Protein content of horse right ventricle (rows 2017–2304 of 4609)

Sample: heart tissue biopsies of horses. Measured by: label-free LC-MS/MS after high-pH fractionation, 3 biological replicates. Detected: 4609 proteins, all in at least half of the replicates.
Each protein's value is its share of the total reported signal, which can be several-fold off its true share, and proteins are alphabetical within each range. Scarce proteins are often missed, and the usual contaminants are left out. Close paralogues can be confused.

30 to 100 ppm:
AASDHPPT aminoadipate-semialdehyde dehydrogenase-phosphopantetheinyl transferase
ABHD14B abhydrolase domain containing 14B
ARF4 ADP-ribosylation factor 4
BDH2 3-hydroxybutyrate dehydrogenase, type 2
CENPV centromere protein V
COA6 cytochrome c oxidase assembly factor 6 homolog (S. cerevisiae)
DCAF8 Uncharacterized protein
DRG1 Uncharacterized protein
ENSECAG00000005194 Uncharacterized protein
ENSECAG00000011203 Uncharacterized protein
ENSECAG00000016960 Uncharacterized protein
FAM151B family with sequence similarity 151, member B
GATB glutamyl-tRNA(Gln) amidotransferase, subunit B
HIP1 huntingtin interacting protein 1
HSPB8 heat shock 22kDa protein 8
ITIH3 inter-alpha-trypsin inhibitor heavy chain 3
KANK1 Uncharacterized protein
LAMP1 lysosomal-associated membrane protein 1
LAMP2 lysosomal-associated membrane protein 2
LARP1 La ribonucleoprotein domain family, member 1
LIMD1 LIM domains containing 1
LYRM1 LYR motif-containing protein 1-like protein
MRPL13 mitochondrial ribosomal protein L13
MRPL28 mitochondrial ribosomal protein L28
MRPL43 mitochondrial ribosomal protein L43
NIPSNAP3A nipsnap homolog 3A (C. elegans)
PCNP PEST proteolytic signal containing nuclear protein
PCYOX1 prenylcysteine oxidase 1
PHKG1 phosphorylase kinase, gamma 1 (muscle)
PIP4K2B phosphatidylinositol-5-phosphate 4-kinase, type II, beta
PPME1 protein phosphatase methylesterase 1
PRPF19 pre-mRNA processing factor 19
QKI protein quaking
RAB3GAP1 RAB3 GTPase activating protein subunit 1 (catalytic)
RMDN3 regulator of microtubule dynamics 3
SEC13 SEC13 homolog (S. cerevisiae)
SIRT3 sirtuin 3
SLC25A1 solute carrier family 25 (mitochondrial carrier
SRPRA signal recognition particle receptor (docking protein)
STAT1 signal transducer and activator of transcription 1, 91kDa
SYNJ2BP Equus caballus synaptojanin 2 binding protein (SYNJ2BP), mRNA.
TARDBP Uncharacterized protein
TNPO1 transportin 1
TRIM54 tripartite motif containing 54
WDR77 WD repeat domain 77

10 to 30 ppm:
"SEPT5" septin 5
ABCC1 Equus caballus ATP-binding cassette, sub-family C (CFTR/MRP), member 1 (ABCC1), mRNA.
ABI3BP ABI family, member 3 (NESH) binding protein
ACBD3 acyl-CoA binding domain containing 3
ACSS2 acyl-CoA synthetase short-chain family member 2
ACTR10 actin-related protein 10 homolog (S. cerevisiae)
ACTR1B ARP1 actin-related protein 1 homolog B, centractin beta (yeast)
ACYP1 acylphosphatase 1, erythrocyte (common) type
ADI1 acireductone dioxygenase 1
AFG1L lactation elevated 1
ALYREF Aly/REF export factor
ANP32B acidic (leucine-rich) nuclear phosphoprotein 32 family, member B
AOC3 Amine oxidase
AP1B1 adaptor-related protein complex 1, beta 1 subunit
API5 apoptosis inhibitor 5
ARHGEF7 Rho guanine nucleotide exchange factor (GEF) 7
ARIH1 ariadne RBR E3 ubiquitin protein ligase 1
ARPC5 Actin-related protein 2/3 complex subunit 5
ARRB1 arrestin, beta 1
ASRGL1 asparaginase like 1
ATPAF1 ATP synthase mitochondrial F1 complex assembly factor 1
ATXN2 ataxin 2
BASP1 brain abundant, membrane attached signal protein 1
BCAT1 branched chain amino-acid transaminase 1, cytosolic
BLVRA Biliverdin reductase A-like protein
BNIP1 BCL2/adenovirus E1B 19kDa interacting protein 1
BOLA3 bolA family member 3
BRD4 bromodomain containing 4
C12orf57 chromosome 12 open reading frame 57
C14orf180 chromosome 14 open reading frame 180
C4BPA Uncharacterized protein
C6orf203 chromosome 6 open reading frame 203
CAB39 calcium binding protein 39
CAPZB capping protein (actin filament) muscle Z-line, beta
CCDC127 coiled-coil domain containing 127
CD109 CD109 molecule
CD2AP CD2-associated protein
CD44 CD44 molecule (Indian blood group)
CDK5 cyclin-dependent kinase 5
CHMP2B charged multivesicular body protein 2B
COL18A1 collagen, type XVIII, alpha 1
COMMD3 COMM domain containing 3
COPZ1 Coatomer subunit zeta-1-like protein
CORO1A coronin, actin binding protein, 1A
CSAD cysteine sulfinic acid decarboxylase
CYLD cylindromatosis (turban tumor syndrome)
DAB2 Dab, mitogen-responsive phosphoprotein, homolog 2 (Drosophila)
DCAF1 Vpr (HIV-1) binding protein
DERA deoxyribose-phosphate aldolase (putative)
DKK3 dickkopf WNT signaling pathway inhibitor 3
DNAJC8 DnaJ (Hsp40) homolog, subfamily C, member 8
ELAC2 elaC ribonuclease Z 2
EMC10 ER membrane protein complex subunit 10
EMC2 ER membrane protein complex subunit 2
EMC7 ER membrane protein complex subunit 7
EMILIN1 elastin microfibril interfacer 1
ENSECAG00000002756 Uncharacterized protein
ENSECAG00000007112 Uncharacterized protein
ENSECAG00000007419 Uncharacterized protein
ENSECAG00000009625 Uncharacterized protein
ENSECAG00000012299 Uncharacterized protein
ENSECAG00000012350 Uncharacterized protein
ENSECAG00000012583 Uncharacterized protein
ENSECAG00000014923 Uncharacterized protein
ENSECAG00000015993 Uncharacterized protein
ENSECAG00000018890 Uncharacterized protein
ENSECAG00000019596 Uncharacterized protein
ENSECAG00000019676 Uncharacterized protein
ENSECAG00000020136 Uncharacterized protein
ENSECAG00000020914 Uncharacterized protein
ENSECAG00000024305 Reticulon
ERC1 ELKS/RAB6-interacting/CAST family member 1
ERO1A ERO1-like (S. cerevisiae)
EXOC1 exocyst complex component 1
EXOSC10 exosome component 10
F12 coagulation factor XII (Hageman factor)
FAF1 Fas (TNFRSF6) associated factor 1
FAM98B family with sequence similarity 98, member B
FHL3 four and a half LIM domains 3
FKBP5 FK506 binding protein 5
FMO2 flavin containing monooxygenase 2 (non-functional)
FNTA Uncharacterized protein
FUK fucokinase
FXN frataxin
GABARAPL2 GABA(A) receptor-associated protein-like 2
GALT galactose-1-phosphate uridylyltransferase
GBP2 guanylate binding protein 2, interferon-inducible
GCLM glutamate-cysteine ligase, modifier subunit
GCN1 GCN1 general control of amino-acid synthesis 1-like 1 (yeast)
GNAQ guanine nucleotide binding protein (G protein), q polypeptide
GNPDA1 glucosamine-6-phosphate deaminase 1
H6PD hexose-6-phosphate dehydrogenase (glucose 1-dehydrogenase)
HCFC1 host cell factor C1
HIVEP1 human immunodeficiency virus type I enhancer binding protein 1
HNRNPF Uncharacterized protein
HNRPDL Uncharacterized protein
IFIT5 interferon-induced protein with tetratricopeptide repeats 5
INPPL1 inositol polyphosphate phosphatase-like 1
IPO7 importin 7
ISCA1 iron-sulfur cluster assembly 1
ISYNA1 inositol-3-phosphate synthase 1
ITGAV integrin, alpha V
ITGB5 integrin, beta 5
KHK ketohexokinase (fructokinase)
KIF13B kinesin family member 13B
KLC4 kinesin light chain 4
LAMTOR5 late endosomal/lysosomal adaptor, MAPK and MTOR activator 5
LARS2 leucyl-tRNA synthetase 2, mitochondrial
LIAS lipoic acid synthetase
LIMS2 LIM and senescent cell antigen-like domains 2
LNPEP leucyl/cystinyl aminopeptidase
LPGAT1 lysophosphatidylglycerol acyltransferase 1
LRRC59 leucine rich repeat containing 59
LRSAM1 leucine rich repeat and sterile alpha motif containing 1
LSM2 LSM2 homolog, U6 small nuclear RNA associated (S. cerevisiae)
LSM8 LSM8 homolog, U6 small nuclear RNA associated (S. cerevisiae)
MAP2K3 mitogen-activated protein kinase kinase 3
MCTS1 malignant T cell amplified sequence 1
MESD mesoderm development candidate 2
METAP1D methionyl aminopeptidase type 1D (mitochondrial)
MIA3 melanoma inhibitory activity family, member 3
MRPL14 mitochondrial ribosomal protein L14
MRPL17 mitochondrial ribosomal protein L17
MRPL2 mitochondrial ribosomal protein L2
MRPL23 Uncharacterized protein
MRPL24 mitochondrial ribosomal protein L24
MRPL3 mitochondrial ribosomal protein L3
MRPL40 mitochondrial ribosomal protein L40
MRPL47 mitochondrial ribosomal protein L47
MRPL49 mitochondrial ribosomal protein L49
MRPL50 mitochondrial ribosomal protein L50
MRPS18B mitochondrial ribosomal protein S18B
MRPS25 mitochondrial ribosomal protein S25
MRPS33 mitochondrial ribosomal protein S33
MSI2 musashi RNA-binding protein 2
MSRA methionine sulfoxide reductase A
MTCH1 mitochondrial carrier 1
MTIF3 mitochondrial translational initiation factor 3
MTOR mechanistic target of rapamycin (serine/threonine kinase)
MYDGF chromosome 19 open reading frame 10
MYH10 myosin, heavy chain 10, non-muscle
NAPRT nicotinate phosphoribosyltransferase
NDRG1 N-myc downstream regulated 1
NGRN neugrin, neurite outgrowth associated
NLN neurolysin (metallopeptidase M3 family)
NOP58 NOP58 ribonucleoprotein
OBSL1 obscurin-like 1
OXR1 oxidation resistance 1
PCBD2 pterin-4 alpha-carbinolamine dehydratase/dimerization cofactor of hepatocyte nuclear factor 1 alpha (TCF1) 2
PDCL3 Phosducin-like protein 3-like protein
PDK1 pyruvate dehydrogenase kinase, isozyme 1
PFDN4 prefoldin subunit 4
PHLDB1 pleckstrin homology-like domain, family B, member 1
PHYHD1 phytanoyl-CoA dioxygenase domain containing 1
PI16 peptidase inhibitor 16
PKN3 protein kinase N3
PLA2G4B Equus caballus phospholipase A2, group IVB (cytosolic) (PLA2G4B), mRNA.
PLCB3 phospholipase C, beta 3 (phosphatidylinositol-specific)
PLD3 phospholipase D family, member 3
PLIN2 perilipin 2
PNPLA8 patatin-like phospholipase domain containing 8
PNPO pyridoxamine 5-phosphate oxidase
PON1 paraoxonase 1
POPDC2 popeye domain containing 2
PPP1CA protein phosphatase 1, catalytic subunit, alpha isozyme
PPP2R3A protein phosphatase 2, regulatory subunit B, alpha
PPP3CC protein phosphatase 3, catalytic subunit, gamma isozyme
PRODH Uncharacterized protein
PRPSAP2 phosphoribosyl pyrophosphate synthetase-associated protein 2
PRRC2C proline-rich coiled-coil 2C
PTPMT1 protein tyrosine phosphatase, mitochondrial 1
QRSL1 glutaminyl-tRNA synthase (glutamine-hydrolyzing)-like 1
RAB11FIP5 RAB11 family interacting protein 5 (class I)
RAB22A RAB22A, member RAS oncogene family
RAB5A RAB5A, member RAS oncogene family
RAB5C RAB5C, member RAS oncogene family
RABGAP1L RAB GTPase activating protein 1-like
RALY RALY heterogeneous nuclear ribonucleoprotein
RANBP2 RAN binding protein 2
RAP1B Equus caballus RAP1B, member of RAS oncogene family (RAP1B), mRNA.
RHOG ras homolog family member G
RNF114 ring finger protein 114
ROMO1 reactive oxygen species modulator 1
RPA1 Uncharacterized protein
RPIA ribose 5-phosphate isomerase A
RPL36A ribosomal protein L36a-like
RRP12 ribosomal RNA processing 12 homolog (S. cerevisiae)
SAE1 SUMO1 activating enzyme subunit 1
SART3 squamous cell carcinoma antigen recognized by T cells 3
SAT2 spermidine/spermine N1-acetyltransferase family member 2
SBK3 SH3 domain binding kinase family, member 3
SCARA5 scavenger receptor class A, member 5
SCARB2 scavenger receptor class B, member 2
SCLY selenocysteine lyase
SCN5A sodium channel, voltage-gated, type V, alpha subunit
SCRN2 secernin 2
SCRN3 secernin 3
SDHAF4 chromosome 6 open reading frame 57
SEC62 SEC62 homolog (S. cerevisiae)
SEMA4B sema domain, immunoglobulin domain (Ig), transmembrane domain (TM) and short cytoplasmic domain, (semaphorin) 4B
SETD7 SET domain containing (lysine methyltransferase) 7
SF1 splicing factor 1
SF3A3 splicing factor 3a, subunit 3, 60kDa
SGTA small glutamine-rich tetratricopeptide repeat (TPR)-containing, alpha
SH3GLB2 SH3-domain GRB2-like endophilin B2
SIRT2 sirtuin 2
SKIV2L superkiller viralicidic activity 2-like (S. cerevisiae)
SLC25A5 solute carrier family 25 (mitochondrial carrier
SLC2A4 solute carrier family 2 (facilitated glucose transporter), member 4
SLC44A2 solute carrier family 44 (choline transporter), member 2
SLC9A3R2 solute carrier family 9, subfamily A (NHE3, cation proton antiporter 3), member 3 regulator 2
SMAD1 SMAD family member 1
SMYD2 SET and MYND domain containing 2
SNRNP200 small nuclear ribonucleoprotein 200kDa (U5)
SNRPD3 small nuclear ribonucleoprotein D3 polypeptide 18kDa
SQSTM1 sequestosome 1
SRA1 steroid receptor RNA activator 1
SRSF6 serine/arginine-rich splicing factor 6
STAMBP STAM binding protein
STK26 Uncharacterized protein
SULF2 sulfatase 2
SUPT5H suppressor of Ty 5 homolog (S. cerevisiae)
SYNPO synaptopodin
SZRD1 SUZ RNA binding domain containing 1
TARS2 threonyl-tRNA synthetase 2, mitochondrial (putative)
THAP4 THAP domain containing 4
THRAP3 thyroid hormone receptor associated protein 3
THYN1 thymocyte nuclear protein 1
TMED9 Uncharacterized protein
TMX1 thioredoxin-related transmembrane protein 1
TOMM20 translocase of outer mitochondrial membrane 20 homolog (yeast)
TTC1 tetratricopeptide repeat domain 1
TXLNB taxilin beta
TXNDC12 thioredoxin domain containing 12 (endoplasmic reticulum)
U2AF2 U2 small nuclear RNA auxiliary factor 2
UBA5 Uncharacterized protein
UBFD1 ubiquitin family domain containing 1
UQCC1 ubiquinol-cytochrome c reductase complex assembly factor 1
USP4 ubiquitin specific peptidase 4 (proto-oncogene)
VPS13A vacuolar protein sorting 13 homolog A (S. cerevisiae)
VPS13D vacuolar protein sorting 13 homolog D (S. cerevisiae)
WBP2 WW domain binding protein 2
ZW10 zw10 kinetochore protein